CTHT_0044100, Putative SCP160 protein, Chaetomium thermophilum

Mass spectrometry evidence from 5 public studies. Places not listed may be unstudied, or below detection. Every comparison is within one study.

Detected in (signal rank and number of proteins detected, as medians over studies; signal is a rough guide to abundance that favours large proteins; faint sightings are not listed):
mycelium | rank 38 of 3700 (1 study)
cultured cells | rank 600 of 5000 (1 study)

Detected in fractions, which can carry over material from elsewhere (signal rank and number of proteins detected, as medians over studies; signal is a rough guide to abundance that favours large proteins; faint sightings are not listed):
cultured cells, high-molecular-weight SEC fractions | rank 410 of 3000 (1 study)

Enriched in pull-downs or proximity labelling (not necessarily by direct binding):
IgG-Sepharose TAP pull-outs from mycelium of Chaetomium thermophilum; Naa15 pull-down vs untagged wild-type control: 4-fold (n=3)
anti-FLAG pull-downs from Chaetomium thermophilum membranes; SND3-TwinStrep/CCDC47-FLAG pull-down vs wild-type control pull-down: 2.9-fold (n=4)
ribosome-pellet fraction of anti-FLAG pull-downs from Chaetomium thermophilum membranes; SND3-TwinStrep/CCDC47-FLAG pull-down vs wild-type control pull-down, both in the ribosome-pellet fraction: 3.4-fold (n=4)